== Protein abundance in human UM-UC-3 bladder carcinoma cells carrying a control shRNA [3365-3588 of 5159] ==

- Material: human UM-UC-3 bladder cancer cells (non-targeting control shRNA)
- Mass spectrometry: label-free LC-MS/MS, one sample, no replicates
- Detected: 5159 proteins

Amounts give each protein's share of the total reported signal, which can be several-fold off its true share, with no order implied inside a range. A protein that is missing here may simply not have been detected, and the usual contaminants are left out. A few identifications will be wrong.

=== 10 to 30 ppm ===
Acyl-CoA dehydrogenase family member 11 (ACAD11) [Q709F0]; A-kinase anchor protein 10, mitochondrial (AKAP10) [O43572]; Delta-1-pyrroline-5-carboxylate dehydrogenase, mitochondrial (ALDH4A1) [P30038]; Dolichyl-phosphate beta-glucosyltransferase (ALG5) [Q9Y673]; Anaphase-promoting complex subunit 2 (ANAPC2) [Q9UJX6]; Anaphase-promoting complex subunit 4 (ANAPC4) [Q9UJX5]; Aprataxin (APTX) [Q7Z2E3]; Probable bifunctional dTTP/UTP pyrophosphatase/methyltransferase protein (ASMTL) [O95671]; Cysteine protease ATG4B (ATG4B) [Q9Y4P1]; ATP synthase F(0) complex subunit f, mitochondrial (ATP5MF) [P56134]; Ataxin-7-like protein 3B (ATXN7L3B) [Q96GX2]; Aurora kinase A (AURKA) [O14965]; Cell death regulator Aven (AVEN) [Q9NQS1]; BAG family molecular chaperone regulator 5 (BAG5) [Q9UL15]; Brain acid soluble protein 1 (BASP1) [P80723]; Apoptosis regulator BAX (BAX) [Q07812]; Mitotic checkpoint serine/threonine-protein kinase BUB1 (BUB1) [O43683]; BUD13 homolog (BUD13) [Q9BRD0]; Nuclear nucleic acid-binding protein C1D (C1D) [Q13901]; UPF0669 protein C6orf120 (C6orf120) [Q7Z4R8]; Splicing factor C9orf78 (C9orf78) [Q9NZ63]; Splicing factor Cactin (CACTIN) [Q8WUQ7]; Mitochondrial potassium channel (CCDC51) [Q96ER9]; Copper chaperone for superoxide dismutase (CCS) [O14618].
Cell division control protein 45 homolog (CDC45) [O75419]; Cell division cycle-associated protein 2 (CDCA2) [Q69YH5]; Cell division cycle-associated protein 3 (CDCA3) [Q99618]; Sororin (CDCA5) [Q96FF9]; Cyclin-dependent kinase 12 (CDK12) [Q9NYV4]; Cyclin-dependent kinase 7 (CDK7) [P50613]; Chromodomain Y-like protein (CDYL) [Q9Y232]; Mitochondrial intermembrane space import and assembly protein 40 (CHCHD4) [Q8N4Q1]; Chromodomain-helicase-DNA-binding protein 9 (CHD9) [Q3L8U1]; Charged multivesicular body protein 6 (CHMP6) [Q96FZ7]; Charged multivesicular body protein 7 (CHMP7) [Q8WUX9]; Cytosolic iron-sulfur assembly component 2A (CIAO2A) [Q9H5X1]; Protein canopy homolog 3 (CNPY3) [Q9BT09]; COMM domain-containing protein 8 (COMMD8) [Q9NX08]; Heme A synthase COX15 (COX15) [Q7KZN9]; Copper homeostasis protein cutC homolog (CUTC) [Q9NTM9]; Coxsackievirus and adenovirus receptor (CXADR) [P78310]; Cytochrome b5 (CYB5A) [P00167]; Death-associated protein kinase 3 (DAPK3) [O43293]; L-xylulose reductase (DCXR) [Q7Z4W1]; Derlin-2 (DERL2) [Q9GZP9]; ATP-dependent RNA helicase DHX33 (DHX33) [Q9H6R0]; Putative ATP-dependent RNA helicase DHX57 (DHX57) [Q6P158]; Protein DPCD (DPCD) [Q9BVM2].
Diphthine--ammonia ligase (DPH6) [Q7L8W6]; EH domain-binding protein 1-like protein 1 (EHBP1L1) [Q8N3D4]; EH domain-containing protein 4 (EHD4) [Q9H223]; Histone-lysine N-methyltransferase EHMT2 (EHMT2) [Q96KQ7]; ER membrane protein complex subunit 3 (EMC3) [Q9P0I2]; Protein 4.1 (EPB41) [P11171]; EPM2A-interacting protein 1 (EPM2AIP1) [Q7L775]; General transcription and DNA repair factor IIH helicase subunit XPD (ERCC2) [P18074]; Endoplasmic reticulum-Golgi intermediate compartment protein 3 (ERGIC3) [Q9Y282]; 3'-5' exoribonuclease 1 (ERI1) [Q8IV48]; Ethanolamine kinase 1 (ETNK1) [Q9HBU6]; Exosome complex component CSL4 (EXOSC1) [Q9Y3B2]; Acyl-CoA (8-3)-desaturase (FADS1) [O60427]; Protein FAM241B (FAM241B) [Q96D05]; Protein FAM83D (FAM83D) [Q9H4H8]; Fatty acyl-CoA reductase 1 (FAR1) [Q8WVX9]; F-box only protein 22 (FBXO22) [Q8NEZ5]; F-box only protein 4 (FBXO4) [Q9UKT5]; Glutamyl-tRNA(Gln) amidotransferase subunit B, mitochondrial (GATB) [O75879]; Glutamyl-tRNA(Gln) amidotransferase subunit C, mitochondrial (GATC) [O43716]; Glutamate--cysteine ligase catalytic subunit (GCLC) [P48506]; Glucose-induced degradation protein 8 homolog (GID8) [Q9NWU2]; Glioma pathogenesis-related protein 1 (GLIPR1) [P48060]; Cytokine-like nuclear factor N-PAC (GLYR1) [Q49A26].
Geminin (GMNN) [O75496]; GMP reductase 2 (GMPR2) [Q9P2T1]; Golgin subfamily A member 5 (GOLGA5) [Q8TBA6]; Retinoic acid-induced protein 3 (GPRC5A) [Q8NFJ5]; G-protein-signaling modulator 2 (GPSM2) [P81274]; Histone H1.0 (H1-0) [P07305]; Very-long-chain (3R)-3-hydroxyacyl-CoA dehydratase 2 (HACD2) [Q6Y1H2]; 2-hydroxyacyl-CoA lyase 1 (HACL1) [Q9UJ83]; HCLS1-associated protein X-1 (HAX1) [O00165]; Serine protease HTRA2, mitochondrial (HTRA2) [O43464]; Interferon-induced transmembrane protein 3 (IFITM3) [Q01628]; Calcium-activated potassium channel subunit alpha-1 (KCNMA1) [Q12791]; 3-ketodihydrosphingosine reductase (KDSR) [Q06136]; Kinesin-like protein KIFC1 (KIFC1) [Q9BW19]; Kynurenine--oxoglutarate transaminase 3 (KYAT3) [Q6YP21]; Legumain (LGMN) [Q99538]; Lysyl oxidase homolog 2 (LOXL2) [Q9Y4K0]; Leucine-rich repeat flightless-interacting protein 2 (LRRFIP2) [Q9Y608]; Mitogen-activated protein kinase kinase kinase 7 (MAP3K7) [O43318]; MAP7 domain-containing protein 1 (MAP7D1) [Q3KQU3]; Mitogen-activated protein kinase 3 (MAPK3) [P27361]; eEF1A lysine and N-terminal methyltransferase (METTL13) [Q8N6R0]; MICAL-like protein 1 (MICALL1) [Q8N3F8]; Mitochondrial intermediate peptidase (MIPEP) [Q99797].
Protein Mis18-alpha (MIS18A) [Q9NYP9]; Corrinoid adenosyltransferase MMAB (MMAB) [Q96EY8]; CDK-activating kinase assembly factor MAT1 (MNAT1) [P51948]; Myelin protein zero-like protein 1 (MPZL1) [O95297]; Large ribosomal subunit protein uL10m (MRPL10) [Q7Z7H8]; Large ribosomal subunit protein uL18m (MRPL18) [Q9H0U6]; Large ribosomal subunit protein bL28m (MRPL28) [Q13084]; Large ribosomal subunit protein bL32m (MRPL32) [Q9BYC8]; Large ribosomal subunit protein bL35m (MRPL35) [Q9NZE8]; Mitochondrial fission process protein 1 (MTFP1) [Q9UDX5]; Phosphatidylinositol-3,5-bisphosphate 3-phosphatase MTMR6 (MTMR6) [Q9Y217]; Myosin-14 (MYH14) [Q7Z406]; Putative nascent polypeptide-associated complex subunit alpha-like protein (NACA4P) [Q9BZK3]; Condensin-2 complex subunit D3 (NCAPD3) [P42695]; Nuclear receptor corepressor 1 (NCOR1) [O75376]; NADH dehydrogenase [ubiquinone] 1 alpha subcomplex subunit 11 (NDUFA11) [Q86Y39]; NADH dehydrogenase [ubiquinone] 1 beta subcomplex subunit 7 (NDUFB7) [P17568]; NADH dehydrogenase [ubiquinone] 1 beta subcomplex subunit 8, mitochondrial (NDUFB8) [O95169]; N-myc-interactor (NMI) [Q13287]; Nurim (NRM) [Q8IXM6]; Histone-lysine N-methyltransferase NSD2 (NSD2) [O96028]; Protein FAN (NSMAF) [Q92636]; Nuclear speckle splicing regulatory protein 1 (NSRP1) [Q9H0G5]; 28S rRNA (cytosine-C(5))-methyltransferase (NSUN5) [Q96P11].
N-terminal Xaa-Pro-Lys N-methyltransferase 1 (NTMT1) [Q9BV86]; Cancer-related nucleoside-triphosphatase (NTPCR) [Q9BSD7]; NudC domain-containing protein 3 (NUDCD3) [Q8IVD9]; ADP-ribose pyrophosphatase, mitochondrial (NUDT9) [Q9BW91]; 2-oxoglutarate and iron-dependent oxygenase domain-containing protein 3 (OGFOD3) [Q6PK18]; ORM1-like protein 2 (ORMDL2) [Q53FV1]; Ubiquitin thioesterase otulin (OTULIN) [Q96BN8]; Prolyl 4-hydroxylase subunit alpha-2 (P4HA2) [O15460]; PRKC apoptosis WT1 regulator protein (PAWR) [Q96IZ0]; Peptide deformylase, mitochondrial (PDF) [Q9HBH1]; Peroxisomal biogenesis factor 19 (PEX19) [P40855]; PHD finger protein 14 (PHF14) [O94880]; GPI-anchor transamidase component PIGT (PIGT) [Q969N2]; GPI-anchor transamidase component PIGU (PIGU) [Q9H490]; Arginine/serine-rich protein PNISR (PNISR) [Q8TF01]; Protein O-glucosyltransferase 1 (POGLUT1) [Q8NBL1]; DNA-directed RNA polymerases I and III subunit RPAC2 (POLR1D) [P0DPB6]; DNA-directed RNA polymerase I subunit RPA34 (POLR1G) [O15446]; DNA-directed RNA polymerase II subunit RPB7 (POLR2G) [P62487]; Nuclear envelope pore membrane protein POM 121C (POM121C) [A8CG34]; Peptidyl-prolyl cis-trans isomerase G (PPIG) [Q13427]; RING-type E3 ubiquitin-protein ligase PPIL2 (PPIL2) [Q13356]; Protein phosphatase 1B (PPM1B) [O75688]; Serine/threonine-protein phosphatase 6 regulatory subunit 1 (PPP6R1) [Q9UPN7].
Serine/threonine-protein kinase D1 (PRKD1) [Q15139]; Pre-mRNA-processing factor 39 (PRPF39) [Q86UA1]; Protein PRRC2B (PRRC2B) [Q5JSZ5]; Proteasome assembly chaperone 3 (PSMG3) [Q9BT73]; Polypyrimidine tract-binding protein 3 (PTBP3) [O95758]; tRNA pseudouridine(38/39) synthase (PUS3) [Q9BZE2]; Dihydropteridine reductase (QDPR) [P09417]; Transcriptional regulator QRICH1 (QRICH1) [Q2TAL8]; Ras-related protein Rab-23 (RAB23) [Q9ULC3]; Rab5 GDP/GTP exchange factor (RABGEF1) [Q9UJ41]; Guanine nucleotide exchange factor MSS4 (RABIF) [P47224]; RNA binding motif protein, X-linked-like-1 (RBMXL1) [Q96E39]; Recombining binding protein suppressor of hairless (RBPJ) [Q06330]; RAB11-binding protein RELCH (RELCH) [Q9P260]; RNA exonuclease 4 (REXO4) [Q9GZR2]; Raftlin (RFTN1) [Q14699]; Regulator of G-protein signaling 10 (RGS10) [O43665]; Mitochondrial Rho GTPase 1 (RHOT1) [Q8IXI2]; Rapamycin-insensitive companion of mTOR (RICTOR) [Q6R327]; Receptor-interacting serine/threonine-protein kinase 2 (RIPK2) [O43353]; Regulatory-associated protein of mTOR (RPTOR) [Q8N122]; Ribosomal RNA processing protein 36 homolog (RRP36) [Q96EU6]; RWD domain-containing protein 4 (RWDD4) [Q6NW29]; Splicing factor, arginine/serine-rich 19 (SCAF1) [Q9H7N4].
SR-related and CTD-associated factor 4 (SCAF4) [O95104]; Secretory carrier-associated membrane protein 1 (SCAMP1) [O15126]; Succinate dehydrogenase cytochrome b560 subunit, mitochondrial (SDHC) [Q99643]; SEC14-like protein 1 (SEC14L1) [Q92503]; Protein sel-1 homolog 1 (SEL1L) [Q9UBV2]; Serine incorporator 1 (SERINC1) [Q9NRX5]; Long-chain fatty acid transport protein 4 (SLC27A4) [Q6P1M0]; Proton-coupled zinc antiporter SLC30A1 (SLC30A1) [Q9Y6M5]; Stromal membrane-associated protein 2 (SMAP2) [Q8WU79]; E3 ubiquitin-protein ligase SMURF2 (SMURF2) [Q9HAU4]; Vacuolar-sorting protein SNF8 (SNF8) [Q96H20]; Transcription factor Sp1 (SP1) [P08047]; Transcription factor Sp3 (SP3) [Q02447]; Kinetochore protein Spc24 (SPC24) [Q8NBT2]; S1 RNA-binding domain-containing protein 1 (SRBD1) [Q8N5C6]; Suppressor of tumorigenicity 7 protein (ST7) [Q9NRC1]; STING ER exit protein (STEEP1) [Q9H5V9]; Serine/threonine-protein kinase 3 (STK3) [Q13188]; Striatin-4 (STRN4) [Q9NRL3]; Syntaxin-binding protein 1 (STXBP1) [P61764]; SURP and G-patch domain-containing protein 1 (SUGP1) [Q8IWZ8]; Synaptojanin-1 (SYNJ1) [O43426]; TATA-binding protein-associated factor 2N (TAF15) [Q92804]; Transcription initiation factor TFIID subunit 6 (TAF6) [P49848].
Transcription initiation factor TFIID subunit 9B (TAF9B) [Q9HBM6]; Telomeric repeat-binding factor 2 (TERF2) [Q15554]; tRNA (32-2'-O)-methyltransferase regulator THADA (THADA) [Q6YHU6]; Mitochondrial import inner membrane translocase subunit Tim23 (TIMM23) [O14925]; Mitochondrial import inner membrane translocase subunit Tim29 (TIMM29) [Q9BSF4]; TIMELESS-interacting protein (TIPIN) [Q9BVW5]; Transmembrane protein 201 (TMEM201) [Q5SNT2]; Transmembrane protein 205 (TMEM205) [Q6UW68]; Transmembrane and ubiquitin-like domain-containing protein 1 (TMUB1) [Q9BVT8]; Tumor necrosis factor receptor superfamily member 10A (TNFRSF10A) [O00220]; Target of EGR1 protein 1 (TOE1) [Q96GM8]; Toll-interacting protein (TOLLIP) [Q9H0E2]; Target of Myb1 membrane trafficking protein (TOM1) [O60784]; EKC/KEOPS complex subunit TPRKB (TPRKB) [Q9Y3C4]; tRNA dimethylallyltransferase (TRIT1) [Q9H3H1]; Thioredoxin-like protein 4A (TXNL4A) [P83876]; Ubiquitin-conjugating enzyme E2 B (UBE2B) [P63146]; Ubiquitin-conjugating enzyme E2 G2 (UBE2G2) [P60604]; Ubiquitin-conjugating enzyme E2 J1 (UBE2J1) [Q9Y385]; Ubiquitin-conjugating enzyme E2 variant 2 (UBE2V2) [Q15819]; Ubiquitin-protein ligase E3A (UBE3A) [Q05086]; Ubiquinol-cytochrome-c reductase complex assembly factor 3 (UQCC3) [Q6UW78]; Vitamin K epoxide reductase complex subunit 1-like protein 1 (VKORC1L1) [Q8N0U8]; Vacuolar protein sorting-associated protein 26B (VPS26B) [Q4G0F5].
Actin nucleation-promoting factor WASL (WASL) [O00401]; tRNA (guanine-N(7)-)-methyltransferase non-catalytic subunit WDR4 (WDR4) [P57081]; Protein YIPF4 (YIPF4) [Q9BSR8]; Zinc finger C3H1 domain-containing protein (ZFC3H1) [O60293]; Zinc finger matrin-type protein 2 (ZMAT2) [Q96NC0]; Zinc finger protein 574 (ZNF574) [Q6ZN55]; E3 ubiquitin-protein ligase ZNF598 (ZNF598) [Q86UK7]; Zinc-regulated GTPase metalloprotein activator 1B (ZNG1B) [Q8IUF1].